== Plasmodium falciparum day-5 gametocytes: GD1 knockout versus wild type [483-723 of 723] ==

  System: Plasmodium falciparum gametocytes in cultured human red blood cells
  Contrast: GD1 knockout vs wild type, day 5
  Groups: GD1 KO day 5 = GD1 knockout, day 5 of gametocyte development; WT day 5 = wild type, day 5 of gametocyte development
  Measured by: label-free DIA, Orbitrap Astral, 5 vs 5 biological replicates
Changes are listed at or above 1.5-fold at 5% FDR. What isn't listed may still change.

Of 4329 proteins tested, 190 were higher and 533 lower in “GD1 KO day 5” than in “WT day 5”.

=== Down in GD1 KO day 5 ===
Inner membrane complex protein (PF3D7_0522600): 1.9-fold, 5/5 agree; AP2 domain transcription factor, putative (PF3D7_0934400): 1.9-fold, 5/5 agree; Inner centromere protein ARK-binding domain-containing protein (PF3D7_1328000): 1.9-fold, 5/5 agree; Uncharacterized protein (PF3D7_0929300): 1.9-fold, 5/5 agree; Uncharacterized protein (PF3D7_0422600): 1.9-fold, 5/5 agree; E3 ubiquitin-protein ligase CHIP (PF3D7_0707700): 1.9-fold, 5/5 agree; U1 snRNP-associated protein, putative (PF3D7_1452700): 1.9-fold, 5/5 agree; Uncharacterized protein (PF3D7_1251400): 1.9-fold, 5/5 agree; ATP synthase-associated protein, putative (PF3D7_1024300): 1.9-fold, 5/5 agree; Uncharacterized protein (PF3D7_0108100): 1.9-fold, 5/5 agree; RNA-binding protein, putative (PF3D7_1360900.1): 1.9-fold, 5/5 agree; Uncharacterized protein (PF3D7_1142300): 1.9-fold, 5/5 agree; Uncharacterized protein (PF3D7_0715200): 1.9-fold, 5/5 agree.
Uncharacterized protein (PF3D7_1036600.1): 1.9-fold, 5/5 agree; ATP synthase-associated protein, putative (PF3D7_1360000): 1.9-fold, 5/5 agree; Uncharacterized protein (PF3D7_0809250): 1.9-fold, 5/5 agree; ATP synthase subunit epsilon, mitochondrial, putative (PF3D7_0715500): 1.9-fold, 5/5 agree; Uncharacterized protein (PF3D7_0726600): 1.9-fold, 5/5 agree; Uncharacterized protein (PF3D7_0927100): 1.9-fold, 5/5 agree; Uncharacterized protein (PF3D7_1009300): 1.9-fold, 5/5 agree; Cyclin-dependent kinase 2 homolog (PF3D7_0615500): 1.8-fold, 5/5 agree; Ubiquitin-activating enzyme (PF3D7_1365400): 1.8-fold, 5/5 agree; Coiled-coil domain-containing protein PF3D7_1144200 (PF11_0455): 1.8-fold, 5/5 agree; ATP synthase-associated protein, putative (PF3D7_0825400): 1.8-fold, 5/5 agree; Uncharacterized protein (PF3D7_1314400): 1.8-fold, 5/5 agree; Cytochrome c1, putative (PF3D7_1462700): 1.8-fold, 5/5 agree.
AP2 domain transcription factor AP2-O3, putative (PF3D7_1429200): 1.8-fold, 5/5 agree; ATP synthase subunit O, mitochondrial, putative (PF3D7_1310000): 1.8-fold, 5/5 agree; ATP synthase F0 subunit d-like protein, putative (PF3D7_0311800): 1.8-fold, 5/5 agree; RNA-binding protein, putative (PF3D7_1110400): 1.8-fold, 5/5 agree; Uncharacterized protein (PF3D7_1007800): 1.8-fold, 5/5 agree; Repetitive organellar protein (ROPE): 1.8-fold, 5/5 agree; Mitochondrial ribosomal protein S18, putative (PF3D7_1211500): 1.8-fold, 5/5 agree; Gametocyte-specific protein (PF3D7_1038400): 1.8-fold, 5/5 agree; Protoheme IX farnesyltransferase, mitochondrial (PF3D7_0519300): 1.8-fold, 4/4 agree; BIR protein (PF3D7_0317900): 1.8-fold, 5/5 agree; Uncharacterized protein (PF3D7_1217500): 1.8-fold, 5/5 agree; Uncharacterized protein (PF3D7_1025800): 1.8-fold, 5/5 agree; AP2 domain transcription factor, putative (PF3D7_0802100): 1.8-fold, 5/5 agree.
ACDC domain-containing protein, putative (PF3D7_1319600): 1.8-fold, 5/5 agree; ATP synthase-associated protein, putative (PF3D7_1303000): 1.8-fold, 5/5 agree; Cytochrome c oxidase subunit ApiCOX19, putative (PF3D7_1402200): 1.8-fold, 5/5 agree; Uncharacterized protein (PF3D7_1326000): 1.8-fold, 5/5 agree; UBX domain-containing protein, putative (PF3D7_0934700): 1.8-fold, 5/5 agree; Uncharacterized protein (PF3D7_0924500): 1.8-fold, 5/5 agree; Uncharacterized protein (PF3D7_1474400): 1.8-fold, 5/5 agree; Cg8 protein (PF3D7_0708700): 1.8-fold, 5/5 agree; 50S ribosomal protein L2, putative (PF3D7_1132700): 1.8-fold, 5/5 agree; Uncharacterized protein (PF3D7_0319800): 1.8-fold, 4/4 agree; Plasmodium RESA N-terminal domain-containing protein (PF3D7_0936800): 1.8-fold, 5/5 agree; 50S ribosomal protein L22, mitochondrial, putative (PF3D7_1010800): 1.8-fold, 5/5 agree; ATP synthase-associated protein, putative (PF3D7_1142800): 1.8-fold, 5/5 agree.
HP12 protein homolog, putative (PF3D7_1432800): 1.8-fold, 5/5 agree; Prolyl hydroxylase-like protein, putative (PF3D7_1445000): 1.8-fold, 5/5 agree; Uncharacterized protein (PF3D7_1142900): 1.8-fold, 5/5 agree; Cytochrome c oxidase subunit ApiCOX25, putative (PF3D7_1465000): 1.8-fold, 5/5 agree; Uncharacterized protein (PF3D7_0929100): 1.8-fold, 5/5 agree; Uncharacterized protein (PF3D7_0404600): 1.8-fold, 5/5 agree; Uncharacterized protein (PF3D7_1137900): 1.8-fold, 5/5 agree; Ataxin-2 like protein, putative (PF3D7_1435700.1): 1.8-fold, 5/5 agree; Thioredoxin-like protein (PF3D7_0905000): 1.8-fold, 5/5 agree; TOG domain-containing protein (PF3D7_1231300): 1.8-fold, 5/5 agree; Uncharacterized protein (PF3D7_1248400): 1.8-fold, 5/5 agree; RING-type E3 ubiquitin transferase (PF3D7_1422500): 1.8-fold, 5/5 agree; RNA-binding protein, putative (PF3D7_1405900): 1.8-fold, 5/5 agree.
4-hydroxybenzoate polyprenyltransferase, putative (PF3D7_0607500): 1.8-fold, 5/5 agree; Uncharacterized protein (PF3D7_0513000): 1.8-fold, 5/5 agree; DUF6827 domain-containing protein (PF3D7_1346600): 1.8-fold, 5/5 agree; separase (PF3D7_0809600): 1.8-fold, 5/5 agree; Ribonuclease, putative (PF3D7_1009200): 1.8-fold, 5/5 agree; ATP synthase-associated protein, putative (PF3D7_1417900): 1.8-fold, 5/5 agree; Cytochrome b (coxI): 1.8-fold, 5/5 agree; serine C-palmitoyltransferase (PF3D7_1415700): 1.8-fold, 5/5 agree; Phosphoglycerate mutase, putative (PF3D7_0310300): 1.8-fold, 5/5 agree; ATP synthase-associated protein, putative (PF3D7_0107400): 1.8-fold, 5/5 agree; Serine/threonine protein kinase, putative (PF3D7_1441300): 1.8-fold, 5/5 agree; Uncharacterized protein (PF3D7_0522100): 1.7-fold, 5/5 agree; Uncharacterized protein (PF3D7_1425700): 1.7-fold, 5/5 agree.
IMP1-like protein, putative (PF3D7_1006000): 1.7-fold, 4/4 agree; Cytochrome c oxidase subunit 5B, putative (PF3D7_0927800): 1.7-fold, 5/5 agree; DNA/RNA-binding protein ALBA4 (ALBA4): 1.7-fold, 5/5 agree; Cytochrome c oxidase subunit 6B, putative (PF3D7_0928000.1): 1.7-fold, 5/5 agree; Tetratricopeptide repeat protein, putative (PF3D7_0926500): 1.7-fold, 5/5 agree; Leucine-rich repeat protein (PF3D7_1432400): 1.7-fold, 5/5 agree; Phosphatase 2A regulatory subunit-related protein, putative (PF3D7_1356400): 1.7-fold, 5/5 agree; Sel1 repeat-containing protein, putative (PF3D7_0204100): 1.7-fold, 5/5 agree; IMS import disulfide relay-system CHCH-CHCH-like Cx9C domain-containing protein (PF3D7_1467800): 1.7-fold, 5/5 agree; Uncharacterized protein (PF3D7_1342200): 1.7-fold, 5/5 agree; Uncharacterized protein (PF3D7_1125600): 1.7-fold, 5/5 agree; Protein MPODD, putative (PF3D7_0808450): 1.7-fold, 5/5 agree; Uncharacterized protein (PF3D7_0706500): 1.7-fold, 5/5 agree.
Peptidyl-prolyl cis-trans isomerase, putative (PF3D7_1111800): 1.7-fold, 5/5 agree; START domain-containing protein (PF3D7_0911100): 1.7-fold, 5/5 agree; Cytochrome c oxidase subunit ApiCOX35, putative (PF3D7_0306500): 1.7-fold, 5/5 agree; Plasma membrane protein 1, putative (PF3D7_0908000): 1.7-fold, 5/5 agree; Cytochrome b-c1 complex subunit 7, putative (PF3D7_1012300): 1.7-fold, 5/5 agree; Subpellicular microtubule protein 2, putative (PF3D7_1230300): 1.7-fold, 4/5 agree; Heptatricopeptide repeat-containing protein HPR1, putative (PF3D7_1033000): 1.7-fold, 5/5 agree; Major facilitator superfamily-related transporter, putative (PF3D7_1129900): 1.7-fold, 5/5 agree; AP2 domain transcription factor AP2-O4, putative (PF3D7_1350900): 1.7-fold, 5/5 agree; Cation-transporting ATPase (PF3D7_0516100): 1.7-fold, 5/5 agree; ATP synthase-associated protein, putative (PF3D7_0815400): 1.7-fold, 5/5 agree; Serine/threonine protein kinase, putative (PF3D7_1356800): 1.7-fold, 5/5 agree; Ubiquinol-cytochrome c chaperone domain-containing protein (PF3D7_1435900): 1.7-fold, 5/5 agree.
Uncharacterized protein (PF3D7_1319200): 1.7-fold, 5/5 agree; Protein phosphatase PP2A regulatory subunit A, putative (PF3D7_1319700): 1.7-fold, 5/5 agree; Cytochrome c oxidase subunit ApiCOX26, putative (PF3D7_1439600): 1.7-fold, 5/5 agree; ATP synthase subunit alpha (PF3D7_0217100): 1.7-fold, 5/5 agree; Steryl ester hydrolase, putative (PF3D7_1126600): 1.7-fold, 5/5 agree; Elongation of fatty acids protein (PF3D7_0109300): 1.7-fold, 5/5 agree; Uncharacterized protein (PF3D7_1025700): 1.7-fold, 5/5 agree; Uncharacterized protein (PF3D7_0622100): 1.7-fold, 5/5 agree; Peptidyl-prolyl cis-trans isomerase (PF3D7_1215200): 1.7-fold, 5/5 agree; Uncharacterized protein (PF3D7_1436700): 1.7-fold, 5/5 agree; Uncharacterized protein (PF3D7_0111700): 1.7-fold, 5/5 agree; Aurora kinase (PF3D7_0309200): 1.7-fold, 5/5 agree; Uncharacterized protein (PF3D7_1419500): 1.7-fold, 5/5 agree.
DnaJ protein, putative (PF3D7_1002800): 1.7-fold, 5/5 agree; RNA-binding protein, putative (PF3D7_1241400): 1.7-fold, 5/5 agree; Uncharacterized protein (PF3D7_1333500): 1.7-fold, 5/5 agree; Acyl-CoA synthetase (PF3D7_0215000): 1.7-fold, 5/5 agree; Uncharacterized protein (PF3D7_0821900): 1.7-fold, 5/5 agree; DEAD/DEAH box helicase, putative (PF3D7_0216000): 1.7-fold, 5/5 agree; ATP synthase subunit delta, mitochondrial, putative (PF3D7_1147700): 1.7-fold, 5/5 agree; Longevity-assurance (LAG1) protein, putative (PF3D7_0508200): 1.7-fold, 5/5 agree; Glideosome-associated protein 50 (GAP50): 1.7-fold, 5/5 agree; Cytochrome c oxidase polypeptide II (PF3D7_1430900): 1.7-fold, 5/5 agree; Uncharacterized protein (PF3D7_1442700): 1.7-fold, 5/5 agree; ATP synthase subunit beta (PF3D7_1235700): 1.7-fold, 5/5 agree; Uncharacterized protein (PF3D7_1038700): 1.7-fold, 5/5 agree.
GTP-binding protein Obg2, putative (PF3D7_0824300): 1.7-fold, 5/5 agree; Uncharacterized protein (PF3D7_0217400): 1.7-fold, 5/5 agree; Cytochrome b-c1 complex subunit 9, putative (PF3D7_0622600): 1.7-fold, 5/5 agree; Palmitoyltransferase (PF3D7_0303400): 1.6-fold, 5/5 agree; Origin recognition complex subunit 3 (PF3D7_1029900): 1.6-fold, 5/5 agree; Uncharacterized protein (PF3D7_0515400): 1.6-fold, 5/5 agree; ATP-dependent RNA helicase DBP8, putative (PF3D7_1332700): 1.6-fold, 5/5 agree; Ankyrin-repeat protein, putative (PF3D7_0627100): 1.6-fold, 5/5 agree; Dynactin subunit 2, putative (PF3D7_1346000): 1.6-fold, 5/5 agree; Allantoicase, putative (PF3D7_1440500): 1.6-fold, 5/5 agree; Glideosome-associated protein 40, putative (PF3D7_0515700): 1.6-fold, 5/5 agree; Uncharacterized protein (PF3D7_1146800): 1.6-fold, 5/5 agree; ABC transporter I family member 1, putative (PF3D7_0319700): 1.6-fold, 5/5 agree.
Cytochrome c oxidase subunit 2, putative (PF3D7_1361700): 1.6-fold, 5/5 agree; Glideosome associated protein with multiple membrane spans 1 (PF3D7_1323700): 1.6-fold, 5/5 agree; Holocytochrome c-type synthase (PF3D7_1203600): 1.6-fold, 5/5 agree; CTLH domain-containing protein, putative (PF3D7_1330500): 1.6-fold, 5/5 agree; ATP-dependent RNA helicase (PF3D7_1445200): 1.6-fold, 5/5 agree; Uncharacterized protein (PF3D7_0720500): 1.6-fold, 5/5 agree; RanBP2-type domain-containing protein (PF3D7_0722000): 1.6-fold, 5/5 agree; Uncharacterized protein (PF3D7_1017800): 1.6-fold, 5/5 agree; Protein kinase, putative (PF3D7_1352600): 1.6-fold, 5/5 agree; Uncharacterized protein (PF3D7_0608400): 1.6-fold, 5/5 agree; Cytochrome c oxidase subunit ApiCOX30, putative (PF3D7_0915700): 1.6-fold, 5/5 agree; Transmembrane protein (PF3D7_0903000): 1.6-fold, 5/5 agree; Uncharacterized protein (PF3D7_0932000): 1.6-fold, 5/5 agree.
Zinc finger protein, putative (PF3D7_0521300): 1.6-fold, 5/5 agree; FYVE and coiled-coil domain-containing protein (PF3D7_1460100): 1.6-fold, 5/5 agree; Stevor-like (PF3D7_0300900): 1.6-fold, 5/5 agree; Succinyl-CoA ligase, putative (PF3D7_1437700): 1.6-fold, 5/5 agree; Nuclear protein localization protein 4, putative (PF3D7_0507700): 1.6-fold, 5/5 agree; Uncharacterized protein (PF3D7_1201700): 1.6-fold, 5/5 agree; Integral membrane protein GPR180, putative (PF3D7_1213500): 1.6-fold, 5/5 agree; RRM domain-containing protein (PF3D7_1135500): 1.6-fold, 5/5 agree; RNA-binding protein, putative (PF3D7_0728900): 1.6-fold, 5/5 agree; Dynein intermediate light chain, putative (PF3D7_0906400): 1.6-fold, 5/5 agree; Haloacid dehalogenase-like hydrolase, putative (PF3D7_1226100): 1.6-fold, 5/5 agree; Uncharacterized protein (PF3D7_0718700): 1.6-fold, 5/5 agree; Mitochondrial ribosomal protein L28, putative (PF3D7_1456600): 1.6-fold, 5/5 agree.
25S rRNA (uridine-N(3))-methyltransferase BMT5-like domain-containing protein (PF3D7_0415100): 1.6-fold, 5/5 agree; ATP-dependent RNA helicase DHX36, putative (PF3D7_0821300): 1.6-fold, 5/5 agree; Protein GPR89, putative (PF3D7_1008500): 1.6-fold, 5/5 agree; CHCH domain-containing protein (PF3D7_1234900): 1.6-fold, 5/5 agree; Uncharacterized protein (PF3D7_1036900): 1.6-fold, 5/5 agree; SANT domain-containing protein (PF3D7_1123000): 1.6-fold, 5/5 agree; Actin-related protein 2/3 complex subunit 1, putative (PF3D7_1118800): 1.6-fold, 4/4 agree; AP2 domain transcription factor AP2-O2, putative (PF3D7_0516800): 1.6-fold, 5/5 agree; Ubiquinone biosynthesis O-methyltransferase, putative (PF3D7_0724300): 1.6-fold, 5/5 agree; Uncharacterized protein (PF3D7_1021700): 1.6-fold, 5/5 agree; Divalent metal transporter 1 (FVRT1): 1.6-fold, 5/5 agree; LEM3/CDC50 family protein, putative (PF3D7_0719500): 1.6-fold, 5/5 agree; DNA/RNA-binding protein ALBA1 (ALBA1): 1.6-fold, 5/5 agree.
ATP-dependent protease, putative (PF3D7_1414900): 1.6-fold, 5/5 agree; Regulator of nonsense transcripts 3B, putative (PF3D7_1327700): 1.6-fold, 5/5 agree; Enhancer of polycomb-like protein (PF3D7_1316900): 1.6-fold, 5/5 agree; Uncharacterized protein (PF3D7_0211100): 1.6-fold, 5/5 agree; Mitochondrial ribosomal protein L11, putative (PF3D7_1110600): 1.6-fold, 5/5 agree; Uncharacterized protein (PF3D7_0512500): 1.6-fold, 5/5 agree; Uncharacterized protein (PF3D7_1121500): 1.6-fold, 5/5 agree; Mitochondrial ribosomal protein L27, putative (PF3D7_0316100): 1.6-fold, 5/5 agree; Uncharacterized protein (PF3D7_0703000): 1.6-fold, 5/5 agree; Large ribosomal subunit protein uL29m (PF3D7_0315500): 1.6-fold, 5/5 agree; 40S ribosomal protein S29, putative (PF3D7_0705700): 1.6-fold, 5/5 agree; Polyadenylate-binding protein-interacting protein 1, putative (PF3D7_1107300): 1.6-fold, 5/5 agree; Uncharacterized protein (PF3D7_0915500): 1.6-fold, 5/5 agree.
RNA-binding protein, putative (PF3D7_0603100): 1.6-fold, 5/5 agree; CSC1-like protein, putative (PF3D7_1250200): 1.6-fold, 5/5 agree; Ubiquitin fusion degradation protein 1, putative (PF3D7_1418000): 1.6-fold, 5/5 agree; Uncharacterized protein (PF3D7_1325500): 1.6-fold, 5/5 agree; DNA-directed RNA polymerase (PF3D7_1125300): 1.6-fold, 5/5 agree; Uncharacterized protein (PF3D7_1023300): 1.6-fold, 5/5 agree; Uncharacterized protein PF3D7_1120600 (PF11_0213): 1.6-fold, 5/5 agree; WD repeat-containing protein 26, putative (PF3D7_0518600): 1.6-fold, 5/5 agree; Succinate dehydrogenase [ubiquinone] iron-sulfur subunit, mitochondrial (PF3D7_1212800): 1.5-fold, 5/5 agree; Uncharacterized protein (PF3D7_0318500): 1.5-fold, 5/5 agree; Uncharacterized protein (PF3D7_1143600): 1.5-fold, 5/5 agree; Falcipain-3 (FP3): 1.5-fold, 5/5 agree; Vacuolar protein sorting-associated protein 53, putative (PF3D7_0727000): 1.5-fold, 5/5 agree.
AP2 domain transcription factor AP2-SP2, putative (PF3D7_0404100): 1.5-fold, 5/5 agree; Exported protein 3 (PF3D7_1024800): 1.5-fold, 5/5 agree; Uncharacterized protein (PF3D7_1319800): 1.5-fold, 5/5 agree; Ubiquitin-conjugating enzyme E2 PEX4, putative (PF3D7_0606200): 1.5-fold, 5/5 agree; Uncharacterized protein (PF3D7_1419400): 1.5-fold, 5/5 agree; Surface protein P12p (PFS12P): 1.5-fold, 5/5 agree; Uncharacterized protein PFD1115c (PFD1115c): 1.5-fold, 5/5 agree; Ubiquitin carboxyl-terminal hydrolase, putative (PF3D7_0726500): 1.5-fold, 5/5 agree; Ubiquinone biosynthesis protein COQ4 homolog, mitochondrial (COQ4): 1.5-fold, 5/5 agree; Uncharacterized protein (PF3D7_1003000): 1.5-fold, 5/5 agree; Zinc finger protein, putative (PF3D7_0930400.2): 1.5-fold, 5/5 agree; P-loop containing nucleoside triphosphate hydrolase, putative (PF3D7_0305800): 1.5-fold, 5/5 agree; Uncharacterized protein (PF3D7_0323800): 1.5-fold, 5/5 agree.
Histone acetyltransferase (PF3D7_1118600): 1.5-fold, 5/5 agree; AP2 domain transcription factor AP2-G2, putative (PF3D7_1408200): 1.5-fold, 5/5 agree; Chromodomain-helicase-DNA-binding protein 1 homolog, putative (PF3D7_1023900): 1.5-fold, 5/5 agree; PQ-loop repeat-containing protein (PF3D7_1135000.1): 1.5-fold, 5/5 agree; Uncharacterized protein (PF3D7_1436400): 1.5-fold, 5/5 agree; Phosphatidylinositol 4-phosphate 5-kinase (PIP5K): 1.5-fold, 5/5 agree; Cytochrome b-c1 complex subunit Rieske, putative (PF3D7_1439400): 1.5-fold, 5/5 agree; PF3D7_0603600: 1.5-fold, 5/5 agree; Uncharacterized protein (PF3D7_1207400): 1.5-fold, 4/5 agree; Uncharacterized protein (PF3D7_1462400): 1.5-fold, 5/5 agree; Variant-silencing SET domain-containing protein (SETVS): 1.5-fold, 5/5 agree; Dynein heavy chain, putative (PF3D7_1023100): 1.5-fold, 5/5 agree; Uncharacterized protein (PF3D7_0530300): 1.5-fold, 5/5 agree.
Protein kinase, putative (PF3D7_0926100): 1.5-fold, 5/5 agree; Uncharacterized protein (PF3D7_1227700): 1.5-fold, 5/5 agree; Uncharacterized protein (PF3D7_1423500): 1.5-fold, 5/5 agree; Uncharacterized protein (PF3D7_1413300): 1.5-fold, 5/5 agree; RNA helicase (PF3D7_1231600): 1.5-fold, 5/5 agree; ADP/ATP translocase (PF3D7_1037300): 1.5-fold, 5/5 agree; RING zinc finger protein, putative (PF3D7_0728600): 1.5-fold, 5/5 agree.